## ILF3 (Interleukin enhancer binding factor 3) in Bos taurus

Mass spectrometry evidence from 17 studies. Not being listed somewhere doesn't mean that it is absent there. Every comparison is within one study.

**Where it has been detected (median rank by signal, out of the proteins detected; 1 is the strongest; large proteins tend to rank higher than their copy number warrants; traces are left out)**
- MDBK cells (Bos taurus with Caprine alphaherpesvirus 1) | rank 140 of 3100 (1 study)
- MDBK cells | rank 150 of 3100 (1 study)
- granulosa cells | rank 300 of 4100 (1 study)
- testis | rank 330 of 4400 (1 study)
- arcuate nucleus | rank 360 of 4300 (1 study)
- peripheral blood lymphocytes | rank 240 of 1900 (1 study)
- anterior pituitary | rank 360 of 3800 (1 study)
- rumen epithelium | rank 340 of 3000 (1 study)
- endometrial epithelial cells | rank 270 of 1700 (1 study)
- myoblasts | rank 480 of 4800 (1 study)
- blastocyst | rank 320 of 2200 (2 studies, 120 to 520)
- kidney | rank 880 of 5200 (1 study)
- cumulus cells | rank 710 of 2100 (1 study)
- corpus luteum | rank 710 of 1700 (1 study)
- submandibular gland | rank 980 of 3100 (1 study)

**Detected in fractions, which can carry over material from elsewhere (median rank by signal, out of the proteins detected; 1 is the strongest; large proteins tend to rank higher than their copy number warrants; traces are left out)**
- uterine fluid, extracellular vesicles | rank 210 of 1200 (1 study)

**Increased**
- estrous cycle day >18 vs day 13-17 (regression) — corpus luteum of German Fleckvieh dairy cows — 2.2-fold (n=8)
- blastocyst vs 8-12 cell stage — pools of 4 in vivo-developed embryos from Holstein donor cows — 25-fold (n=4)

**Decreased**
- estrous cycle day 3-4 vs day 1-2 — corpus luteum of German Fleckvieh dairy cows — 2.1-fold (n=8)
- estrous cycle day 8-12 vs day 5-7 — corpus luteum of German Fleckvieh dairy cows — 2.8-fold (n=8)
- pregnancy month >7 vs month 1-2 — corpus luteum of German Fleckvieh dairy cows — 2.1-fold (n=8)